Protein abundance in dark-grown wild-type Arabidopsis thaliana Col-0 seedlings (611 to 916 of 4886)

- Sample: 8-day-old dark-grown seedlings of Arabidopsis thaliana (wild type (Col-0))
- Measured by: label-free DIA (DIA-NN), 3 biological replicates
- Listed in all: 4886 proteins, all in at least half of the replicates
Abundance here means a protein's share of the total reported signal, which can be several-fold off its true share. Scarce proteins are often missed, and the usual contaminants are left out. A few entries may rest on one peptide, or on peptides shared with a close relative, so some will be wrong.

gene name,description,amount (%)
PRA1F3/PRA1F4,PRA1 family protein F3,0.033
BGAL6/BGAL2/BGAL12/…,Beta-galactosidase 6,0.033
CYT1/At4g30570,Mannose-1-phosphate guanylyltransferase 1,0.033
HCF136,"Photosystem II stability/assembly factor HCF136, chloroplastic",0.033
RD19A/RD19C,Cysteine protease RD19A,0.033
PYRE-F,Uridine 5'-monophosphate synthase,0.033
RPS21C/RPS21B,Small ribosomal subunit protein eS21y,0.033
ycf2-A/OSCA3.1,Protein Ycf2,0.033
ECH,Golgi apparatus membrane protein-like protein ECHIDNA,0.033
CPN10,"10 kDa chaperonin, mitochondrial",0.033
RPL18AB/RPL18AD/RPL18AC,Large ribosomal subunit protein eL20y,0.032
RPL24B/RPL24A,Large ribosomal subunit protein eL24y,0.032
PMDH1/PMDH2,"Malate dehydrogenase 1, peroxisomal",0.032
RPS6,Small ribosomal subunit protein bS6c,0.032
EMB2247/TWN2,"Valine--tRNA ligase, chloroplastic/mitochondrial 2",0.032
IMPDH/At1g16350,Inosine-5'-monophosphate dehydrogenase 1,0.032
At5g10770,Aspartyl protease family protein At5g10770,0.032
DEGP4,"Protease Do-like 4, mitochondrial",0.032
EMB1144,"Chorismate synthase, chloroplastic",0.032
TGG1/TGG2,Myrosinase 1,0.032
PBE1/PBE2,Proteasome subunit beta type-5-A,0.032
PSAT1/PSAT2,"Phosphoserine aminotransferase 1, chloroplastic",0.032
SYP71,Syntaxin-71,0.032
SBT1.7/SBT1.3/SBT1.8,Subtilisin-like protease SBT1.7,0.032
ACX4,"Acyl-coenzyme A oxidase 4, peroxisomal",0.032
At5g40420,Oleosin 21.2 kDa,0.032
QCR7-2/QCR7-1,"Cytochrome b-c1 complex subunit 7-2, mitochondrial",0.032
GSH1,"Glutamate--cysteine ligase, chloroplastic",0.032
TPT,"Triose phosphate/phosphate translocator TPT, chloroplastic",0.032
WLIN2A/WLIM1/WLIM2B,LIM domain-containing protein WLIM2a,0.032
GLO5/GLO3/GLO4/…,Glycolate oxidase 3,0.032
PAP26,Bifunctional purple acid phosphatase 26,0.032
CYP73A5,Trans-cinnamate 4-monooxygenase,0.031
PURA,"Adenylosuccinate synthetase, chloroplastic",0.031
RPN2,Dolichyl-diphosphooligosaccharide--protein glycosyltransferase subunit 2,0.031
RD21C,Probable cysteine protease RD21C,0.031
SPDSYN2/SPDSYN1,Spermidine synthase 2,0.031
TOC34,"Translocase of chloroplast 34, chloroplastic",0.031
At3g02760,"Histidine--tRNA ligase, cytoplasmic",0.031
CAP1,Cyclase-associated protein 1,0.031
PRS4,Ribose-phosphate pyrophosphokinase 4,0.031
FMT,Clustered mitochondria protein,0.031
DRP1A/DRP1B,Phragmoplastin DRP1A,0.031
PPC2/PPC3/PPC1,Phosphoenolpyruvate carboxylase 2,0.031
AIM1,Peroxisomal fatty acid beta-oxidation multifunctional protein AIM1,0.031
CARB,"Carbamoyl phosphate synthase arginine-specific large chain, chloroplastic",0.031
At3g23300/At5g14430/At4g14360/…,Probable methyltransferase PMT1,0.031
RPL17B/RPL17A,Large ribosomal subunit protein uL22y,0.031
GASA1,Gibberellin-regulated protein 1,0.031
PER27/PER56,Peroxidase 27,0.031
PAA1/PAA2,Proteasome subunit alpha type-6-A,0.03
NMT2/NMT3/NMT1,Phosphoethanolamine N-methyltransferase 2,0.03
RPL37AC,Large ribosomal subunit protein eL43y,0.03
NRP2/NRP1,NAP1-related protein 2,0.03
At3g01570,Oleosin 5,0.03
SMT2/SMT3,24-methylenesterol C-methyltransferase 2,0.03
FER3/FER4,"Ferritin-3, chloroplastic",0.03
RPS25B/RPS25E,Small ribosomal subunit protein eS25y,0.03
CAC3,"Acetyl-coenzyme A carboxylase carboxyl transferase subunit alpha, chloroplastic",0.03
CLPP5,"ATP-dependent Clp protease proteolytic subunit 5, chloroplastic",0.03
PSL5,"Probable glucan 1,3-alpha-glucosidase",0.03
DXR,"1-deoxy-D-xylulose 5-phosphate reductoisomerase, chloroplastic",0.03
PP2AA1/PP2AA2/PP2AA3,Serine/threonine-protein phosphatase 2A 65 kDa regulatory subunit A alpha isoform,0.03
RPL17,Large ribosomal subunit protein bL17c,0.03
At4g09670,Uncharacterized oxidoreductase At4g09670,0.03
TOC75-3,"Protein TOC75-3, chloroplastic",0.03
KPNB1,Importin subunit beta-1,0.03
CYP83B1,Cytochrome P450 83B1,0.03
STR16,"Thiosulfate sulfurtransferase 16, chloroplastic",0.03
TRN1,Transportin-1,0.03
SDH5,"Succinate dehydrogenase subunit 5, mitochondrial",0.03
LACS3/LACS4,Long chain acyl-CoA synthetase 3,0.03
AIP1-2,Actin-interacting protein 1-2,0.029
GLPK,Glycerol kinase,0.029
PHB1/PHB7/PHB6/…,"Prohibitin-1, mitochondrial",0.029
UEV1A/UEV1B/UEV1C/…,Ubiquitin-conjugating enzyme E2 variant 1A,0.029
RBG5,"Glycine-rich RNA-binding protein 5, mitochondrial",0.029
CGR3/CGR2,Probable pectin methylesterase CGR3,0.029
EIF2A/At2g40290,Eukaryotic translation initiation factor 2 subunit alpha,0.029
OST3B,Probable dolichyl-diphosphooligosaccharide--protein glycosyltransferase subunit 3B,0.029
EIF(ISO)4G2/EIF(ISO)4G1,Eukaryotic translation initiation factor isoform 4G-2,0.029
TIF3C1,Eukaryotic translation initiation factor 3 subunit C,0.029
PIP2-7/PIP2-4/PIP2-8,Aquaporin PIP2-7,0.029
NAA15,N-terminal acetyltransferase A complex auxiliary subunit NAA15,0.029
LIL3.2/LIL3.1,"Light-harvesting complex-like protein 3 isotype 2, chloroplastic",0.029
IPMS2/IPMS1/MAM1,"2-isopropylmalate synthase 2, chloroplastic",0.029
CXE13/CXE12,Probable carboxylesterase 13,0.029
TIF3E1,Eukaryotic translation initiation factor 3 subunit E,0.029
ABCG32/ABCG38/ABCG35/…,ABC transporter G family member 32,0.029
RNJ,Ribonuclease J,0.029
FDH/KCS5/KCS4/…,3-ketoacyl-CoA synthase 10,0.029
HACL,2-hydroxyacyl-CoA lyase,0.028
GDPDL1/GDPDL3,Glycerophosphodiester phosphodiesterase GDPDL1,0.028
HEME2,"Uroporphyrinogen decarboxylase 2, chloroplastic",0.028
At1g29880,"Glycine--tRNA ligase, mitochondrial 1",0.028
PER69,Peroxidase 69,0.028
PAP6,"Plastid-lipid-associated protein 6, chloroplastic",0.028
LTP5,Non-specific lipid-transfer protein 5,0.028
FPGS1,Folylpolyglutamate synthase,0.028
RPN10,26S proteasome non-ATPase regulatory subunit 4 homolog,0.028
FTSH2/FTSH8,"ATP-dependent zinc metalloprotease FTSH 2, chloroplastic",0.028
RBG2,"Glycine-rich RNA-binding protein 2, mitochondrial",0.028
MPC4,Mitochondrial pyruvate carrier 4,0.028
MSRB9/MSRB2/MSRB3/…,Peptide methionine sulfoxide reductase B9,0.028
CAD5/CAD4,Cinnamyl alcohol dehydrogenase 5,0.028
OST48,Dolichyl-diphosphooligosaccharide--protein glycosyltransferase 48 kDa subunit,0.028
TIC21,"Protein TIC 21, chloroplastic",0.028
G6PD6/G6PD5,"Glucose-6-phosphate 1-dehydrogenase 6, cytoplasmic",0.028
rpoA,DNA-directed RNA polymerase subunit alpha,0.028
FKBP15-1/FKBP15-2,Peptidyl-prolyl cis-trans isomerase FKBP15-1,0.028
FLU,"Protein FLUORESCENT IN BLUE LIGHT, chloroplastic",0.028
PTAC16,"Protein PLASTID TRANSCRIPTIONALLY ACTIVE 16, chloroplastic",0.028
RPL31C,Large ribosomal subunit protein eL31x,0.028
At4g18465,Probable pre-mRNA-splicing factor ATP-dependent RNA helicase DEAH9,0.028
PER72,Peroxidase 72,0.028
STR11,"Rhodanese-like domain-containing protein 11, chloroplastic",0.027
AHASS1,"Acetolactate synthase small subunit 1, chloroplastic",0.027
PAP4,Purple acid phosphatase 4,0.027
CSP41B,"Chloroplast stem-loop binding protein of 41 kDa b, chloroplastic",0.027
ASNAP2,Alpha-soluble NSF attachment protein 2,0.027
PAP85,Vicilin-like seed storage protein At3g22640,0.027
PER71,Peroxidase 71,0.027
XTH15/XTH16/XTH19,Xyloglucan endotransglucosylase/hydrolase protein 15,0.027
NSF,Vesicle-fusing ATPase,0.027
At5g11770,"NADH dehydrogenase [ubiquinone] iron-sulfur protein 7, mitochondrial",0.027
MSD1,"Superoxide dismutase [Mn] 1, mitochondrial",0.027
ROPGAP6,Rho GTPase-activating protein 6,0.027
PPI1,Proton pump-interactor 1,0.027
SYP132,Syntaxin-132,0.027
FTRC,"Ferredoxin-thioredoxin reductase catalytic chain, chloroplastic",0.027
At2g23930,Probable small nuclear ribonucleoprotein G,0.027
HISN4,"Imidazole glycerol phosphate synthase hisHF, chloroplastic",0.027
PATL3/PATL5,Patellin-3,0.027
SYT1,Synaptotagmin-1,0.027
psbE,Cytochrome b559 subunit alpha,0.026
ALDH12A1,"Delta-1-pyrroline-5-carboxylate dehydrogenase 12A1, mitochondrial",0.026
HISN8,"Histidinol dehydrogenase, chloroplastic",0.026
PREP2/PREP1,"Presequence protease 2, chloroplastic/mitochondrial",0.026
PME18,Pectinesterase/pectinesterase inhibitor 18,0.026
CURT1B,"Protein CURVATURE THYLAKOID 1B, chloroplastic",0.026
ALDH3F1,Aldehyde dehydrogenase family 3 member F1,0.026
CLC2,Clathrin light chain 2,0.026
At1g72550,"Phenylalanine--tRNA ligase beta subunit, cytoplasmic",0.026
ISS1,Aromatic aminotransferase ISS1,0.026
TS1/TS2,"Threonine synthase 1, chloroplastic",0.026
UMK3/UMK2/UMK1,UMP-CMP kinase 3,0.026
OST1B,Dolichyl-diphosphooligosaccharide--protein glycosyltransferase subunit 1B,0.026
RPS20,Small ribosomal subunit protein bS20c,0.026
At4g28440,Uncharacterized protein At4g28440,0.026
NAA25,N-terminal acetyltransferase B complex auxiliary subunit NAA25,0.026
CAS,"Calcium sensing receptor, chloroplastic",0.026
FTSH1/FTSH5,"ATP-dependent zinc metalloprotease FTSH 1, chloroplastic",0.026
MSBP2/MSBP1,Membrane steroid-binding protein 2,0.026
PAS2,Very-long-chain (3R)-3-hydroxyacyl-CoA dehydratase PASTICCINO 2,0.026
SHM2/SHM1,"Serine hydroxymethyltransferase 2, mitochondrial",0.026
GLN1-1/GLN1-4/GLN1-3/…,Glutamine synthetase cytosolic isozyme 1-1,0.026
PHOS34/PHOS32,Universal stress protein PHOS34,0.026
P4H2/P4H4,Prolyl 4-hydroxylase 2,0.026
At3g22845,Transmembrane emp24 domain-containing protein p24beta3,0.026
IVD,"Isovaleryl-CoA dehydrogenase, mitochondrial",0.026
RPL13,Large ribosomal subunit protein uL13c,0.026
RPL10A/RPL10C,Large ribosomal subunit protein uL16z,0.025
RPN8A/RPN8B,26S proteasome non-ATPase regulatory subunit 7 homolog A,0.025
CBF5,H/ACA ribonucleoprotein complex subunit 4,0.025
RH38,DEAD-box ATP-dependent RNA helicase 38,0.025
COI1,Coronatine-insensitive protein 1,0.025
STR4,"Rhodanese-like domain-containing protein 4, chloroplastic",0.025
At2g34300/At1g29470/At5g64030,Probable methyltransferase PMT25,0.025
STP1,Sugar transport protein 1,0.025
BOU,Mitochondrial carnitine/acylcarnitine carrier-like protein,0.025
At4g13780,"Methionine--tRNA ligase, cytoplasmic",0.025
At4g28400/At3g15260/PPC3-1.2,Probable protein phosphatase 2C 58,0.025
SUR1,S-alkyl-thiohydroximate lyase SUR1,0.025
GPX2/GPX3/GPX1/…,Probable glutathione peroxidase 2,0.025
PUMP1,Mitochondrial uncoupling protein 1,0.025
NRPB2,DNA-directed RNA polymerase II subunit 2,0.025
ADH1,Alcohol dehydrogenase class-P,0.025
RBP45C,Polyadenylate-binding protein RBP45C,0.025
AGT1,Serine--glyoxylate aminotransferase,0.025
GAMMACAL1/GAMMACAL2,"Gamma carbonic anhydrase-like 1, mitochondrial",0.025
SCPL35,Serine carboxypeptidase-like 35,0.025
GSTU7,Glutathione S-transferase U7,0.025
CARA,"Carbamoyl phosphate synthase small chain, chloroplastic",0.025
CHLM,"Magnesium protoporphyrin IX methyltransferase, chloroplastic",0.025
ABCE2/ABCE1,ABC transporter E family member 2,0.025
Y3IP1,"Ycf3-interacting protein 1, chloroplastic",0.024
HEL,Hevein-like preproprotein,0.024
DIT2-1,"Dicarboxylate transporter 2.1, chloroplastic",0.024
STR18,Thiosulfate sulfurtransferase 18,0.024
FRO1,"NADH dehydrogenase [ubiquinone] iron-sulfur protein 4, mitochondrial",0.024
DAPF,"Diaminopimelate epimerase, chloroplastic",0.024
EIF2B,Eukaryotic translation initiation factor 2 subunit beta,0.024
CML27,Probable calcium-binding protein CML27,0.024
At4g10320,"Isoleucine--tRNA ligase, cytoplasmic",0.024
STIC2/At4g30620,"Nucleoid-associated protein At2g24020, chloroplastic",0.024
RAN1,GTP-binding nuclear protein Ran-1,0.024
At3g11710,"Lysine--tRNA ligase, cytoplasmic",0.024
SHM3,"Serine hydroxymethyltransferase 3, chloroplastic",0.024
THRRS,"Threonine--tRNA ligase, mitochondrial 1",0.024
At4g26910/At5g55070,"Dihydrolipoyllysine-residue succinyltransferase component of 2-oxoglutarate dehydrogenase complex 2, mitochondrial",0.024
MSSP1,Monosaccharide-sensing protein 1,0.024
At5g27670/At1g52740/At5g59870,Probable histone H2A.5,0.024
At5g52840,"Probable NADH dehydrogenase [ubiquinone] 1 alpha subcomplex subunit 5, mitochondrial",0.024
RPN11,26S proteasome non-ATPase regulatory subunit 14 homolog,0.024
UVR8,Ultraviolet-B receptor UVR8,0.024
AGAL3,Alpha-galactosidase 3,0.024
GRP3S,Glycine-rich protein 3 short isoform,0.024
XK2,Xylulose kinase 2,0.024
MT-CYB,Cytochrome b,0.024
ACLA-2/ACLA-3/ACLA-1,ATP-citrate synthase alpha chain protein 2,0.024
LACS7/LACS6,"Long chain acyl-CoA synthetase 7, peroxisomal",0.023
DRP1B/DRP1C/DRP1E,Phragmoplastin DRP1B,0.023
ABH1,Nuclear cap-binding protein subunit 1,0.023
At5g08180,H/ACA ribonucleoprotein complex subunit 2-like protein,0.023
At4g17830,Acetylornithine deacetylase,0.023
HDT3,Histone deacetylase HDT3,0.023
XTH8,Probable xyloglucan endotransglucosylase/hydrolase protein 8,0.023
MCCA,"Methylcrotonoyl-CoA carboxylase subunit alpha, mitochondrial",0.023
RABC1/RABC2A,Ras-related protein RABC1,0.023
TIF3I1,Eukaryotic translation initiation factor 3 subunit I,0.023
HIR2/HIR1/HIR3,Hypersensitive-induced response protein 2,0.023
DELTA-OAT,"Ornithine aminotransferase, mitochondrial",0.023
VEP1,"3-oxo-Delta(4,5)-steroid 5-beta-reductase",0.023
RPL10,Large ribosomal subunit protein uL10c,0.023
VHA-B2,V-type proton ATPase subunit B2,0.023
AZI1,pEARLI1-like lipid transfer protein 1,0.023
PGI1,"Glucose-6-phosphate isomerase 1, chloroplastic",0.023
GAL1,Galactokinase,0.023
CYTC-1/CYTC-2,Cytochrome c-1,0.023
At2g33220/MEE4,NADH dehydrogenase [ubiquinone] 1 alpha subcomplex subunit 13-B,0.023
At2g20360,"NADH dehydrogenase [ubiquinone] 1 alpha subcomplex subunit 9, mitochondrial",0.023
GLYR2,"Glyoxylate/succinic semialdehyde reductase 2, chloroplastic",0.023
PRR2,Pinoresinol reductase 2,0.023
NAD-ME1,"NAD-dependent malic enzyme 1, mitochondrial",0.023
TIL,Temperature-induced lipocalin-1,0.023
ACS,"Acetyl-coenzyme A synthetase, chloroplastic/glyoxysomal",0.023
UGT74F1/UGT74F2,Flavonol 7-O-beta-glucosyltransferase UGT74F1,0.023
At4g26870/IBI1,"Aspartate--tRNA ligase 1, cytoplasmic",0.023
NLP3,"Omega-amidase, chloroplastic",0.023
DHAR3,"Glutathione S-transferase DHAR3, chloroplastic",0.023
UBC35/UBC36,Ubiquitin-conjugating enzyme E2 35,0.022
SCE1,SUMO-conjugating enzyme SCE1,0.022
TOC159,"Translocase of chloroplast 159, chloroplastic",0.022
RPN2A/RPN2B,26S proteasome non-ATPase regulatory subunit 1 homolog A,0.022
FSD2,"Superoxide dismutase [Fe] 2, chloroplastic",0.022
ACX3,"Acyl-coenzyme A oxidase 3, peroxisomal",0.022
OEP37,"Outer envelope pore protein 37, chloroplastic",0.022
CHLD,"Magnesium-chelatase subunit ChlD, chloroplastic",0.022
COPT5,Copper transporter 5,0.022
BGLU26/BGLU18/BGLU21/…,"Beta-glucosidase 26, peroxisomal",0.022
NAD9,NADH dehydrogenase [ubiquinone] iron-sulfur protein 3,0.022
PDX11/PDX13,Pyridoxal 5'-phosphate synthase subunit PDX1.1,0.022
RH3B,"DEAD-box ATP-dependent RNA helicase 3B, chloroplastic",0.022
PHS1/PHS2,Dual specificity protein phosphatase PHS1,0.022
HHL1,"Protein HHL1, chloroplastic",0.022
PDIL1-3,Protein disulfide isomerase-like 1-3,0.022
At3g01520,Universal stress protein A-like protein,0.022
FAX2,"Protein FATTY ACID EXPORT 2, chloroplastic",0.022
MMT1,Methionine S-methyltransferase,0.022
WDL4,Protein WVD2-like 4,0.022
VPS33,Vacuolar protein-sorting-associated protein 33 homolog,0.022
PROC1,Pyrroline-5-carboxylate reductase,0.022
At5g47890,NADH dehydrogenase [ubiquinone] 1 alpha subcomplex subunit 2,0.022
GLX2-2,Hydroxyacylglutathione hydrolase cytoplasmic,0.022
COX5B-1/COX5B-2,"Cytochrome c oxidase subunit 5b-1, mitochondrial",0.022
DDI1,Protein DNA-DAMAGE INDUCIBLE 1,0.022
PMD2,Peroxisomal and mitochondrial division factor 2,0.022
GLDP2/GLDP1,"Glycine dehydrogenase (decarboxylating) 2, mitochondrial",0.022
ZDS1,"Zeta-carotene desaturase, chloroplastic/chromoplastic",0.022
At1g26850/At1g33170,Probable methyltransferase PMT2,0.022
HOP2/HOP1/HOP3,Hsp70-Hsp90 organizing protein 2,0.022
NAA10,N-terminal acetyltransferase A complex catalytic subunit NAA10,0.022
DIR2,Dirigent protein 2,0.022
ABCI7,"Protein ABCI7, chloroplastic",0.022
RPL35AB/RPL35AA,Large ribosomal subunit protein eL33z,0.021
VCS/VCR,Enhancer of mRNA-decapping protein 4,0.021
DIR6,Dirigent protein 6,0.021
At3g03920,Putative H/ACA ribonucleoprotein complex subunit 1-like protein 1,0.021
PGL3,"6-phosphogluconolactonase 3, chloroplastic",0.021
ISPG,"4-hydroxy-3-methylbut-2-en-1-yl diphosphate synthase (ferredoxin), chloroplastic",0.021
ERD7,"Protein EARLY-RESPONSIVE TO DEHYDRATION 7, chloroplastic",0.021
MVD2/MVD1,"Diphosphomevalonate decarboxylase MVD2, peroxisomal",0.021
SCPL34/SCPL40,Serine carboxypeptidase-like 34,0.021
SLY1,SEC1 family transport protein SLY1,0.021
TMN2/TMN4/TMN3,Transmembrane 9 superfamily member 2,0.021
PTEN2B/PTEN2A,"Phosphatidylinositol 3,4,5-trisphosphate 3-phosphatase and protein-tyrosine-phosphatase PTEN2B",0.021
HSK,Homoserine kinase,0.021
SSL8,Protein STRICTOSIDINE SYNTHASE-LIKE 8,0.021
MKK1/MKK2,Mitogen-activated protein kinase kinase 1,0.021
NAD-ME2,"NAD-dependent malic enzyme 2, mitochondrial",0.021
RPS31,Small ribosomal subunit protein bTHXc,0.021
ALDH6B2,"Methylmalonate-semialdehyde dehydrogenase [acylating], mitochondrial",0.021
MAP1B,"Methionine aminopeptidase 1B, chloroplastic",0.021
CCT6B/CCT6A,T-complex protein 1 subunit zeta 2,0.021
OTC,"Ornithine transcarbamylase, chloroplastic",0.021
XTH31,Xyloglucan endotransglucosylase/hydrolase protein 31,0.021
RHD3/At5g45160,Protein ROOT HAIR DEFECTIVE 3,0.021
4CLL7,4-coumarate--CoA ligase-like 7,0.021
HEXO1/HEXO3,Beta-hexosaminidase 1,0.021
LEA,Probable dehydrin LEA,0.021
FER1/FER3,"Ferritin-1, chloroplastic",0.021
TMN12/TMN11,Transmembrane 9 superfamily member 12,0.021
GUN4,"Tetrapyrrole-binding protein, chloroplastic",0.021
SAD2/At3g59020,Importin beta-like SAD2,0.021
At3g03100,Probable NADH dehydrogenase [ubiquinone] 1 alpha subcomplex subunit 12,0.021
At1g78820/At1g78830,EP1-like glycoprotein 1,0.021